== Slc38a2 – Sodium-coupled neutral amino acid symporter 2 in Rattus norvegicus [Q9JHE5] ==

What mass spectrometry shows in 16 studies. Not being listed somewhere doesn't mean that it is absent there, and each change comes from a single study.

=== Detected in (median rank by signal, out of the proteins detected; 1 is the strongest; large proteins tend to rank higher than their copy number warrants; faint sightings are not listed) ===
* cultured neuronal cells — no. 960 of 6300 (1 study)
* bone marrow mesenchymal stromal cells — no. 1700 of 7300 (1 study)
* cardiac fibroblasts — no. 1200 of 2800 (1 study)
* INS-1E cells — no. 3100 of 10000 (1 study)
* NR8383 cells — no. 2700 of 6000 (1 study)
* spinal cord — no. 2600 of 4900 (3 studies, 1600 to 2900)
* INS-1 832/13 cells — no. 2200 of 3200 (1 study)
* cardiomyocytes — no. 2600 of 4200 (2 studies, 1700 to 3500)
* INS-1 cells — no. 3300 of 5000 (1 study)
* neurointermediate lobe of pituitary — no. 5400 of 7800 (1 study)

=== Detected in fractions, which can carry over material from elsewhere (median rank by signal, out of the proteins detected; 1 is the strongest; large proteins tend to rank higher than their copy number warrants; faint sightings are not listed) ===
* INS-1E cells, nucleus — no. 1600 of 9300 (1 study)
* INS-1E cells, membranes — no. 2100 of 9300 (1 study)
* L6 myoblasts, membranes — no. 1800 of 6200 (1 study)

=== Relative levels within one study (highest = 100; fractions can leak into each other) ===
* fractions of INS-1E cells: nucleus 100, membranes 45, whole 30, cytoplasm 3

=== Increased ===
* angiotumoroids of primary rat breast tumor cells co-cultured with adipose-derived microvascular fragments in low-attachment culture vs spheroids of rat adipose-derived microvascular fragments grown in low-attachment culture; angiotumoroid (tumor cells plus microvascular fragments) vs microvascular fragment spheroid: 1.7× (n=4)
* hippocampus of young (1.5-month-old) male rats; NHE6 knockout vs wild type: 1.4× (n=7)
* rat alveolar macrophage NR8383 cells; iE-DAP (24 h) vs untreated: 1.9× (n=4)
* rat alveolar macrophage NR8383 cells; iE-DAP with CDX vs iE-DAP alone: 1.5× (n=4)
* primary cells from DMBA-induced mammary tumours of female Wistar rats, expanded in culture; 3D spheroid culture vs 2D monolayer culture: 2.5× (n=5)

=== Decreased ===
* membrane-enriched fraction of rat L6 myoblast cell line differentiated into myotubes; 3 days of differentiation vs undifferentiated myoblasts: 1.3× (n=3)

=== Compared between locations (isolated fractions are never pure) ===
* Rattus norvegicus; cardiac fibroblasts vs cardiomyocytes: 1.8× higher (n=3)
* Rattus norvegicus INS-1E cells; cytoplasm vs total lysate: 14× lower (n=3)
* Rattus norvegicus INS-1E cells; nucleus vs total lysate: 2.9× higher (n=3)